ATP-dependent protease subunit ClpQ (clpQ), Bacillus subtilis

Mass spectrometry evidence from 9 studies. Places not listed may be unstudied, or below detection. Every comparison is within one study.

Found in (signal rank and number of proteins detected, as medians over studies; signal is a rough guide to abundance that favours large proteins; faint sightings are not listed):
  spores and germinating cells [rank 440 of 1500 (1 study)]
  spores [rank 710 of 1500 (2 studies, 600 to 810)]
  cultured cells [rank 1000 of 1700 (5 studies, 630 to 1100)]
  pellicle biofilm [rank 1400 of 2500 (1 study)]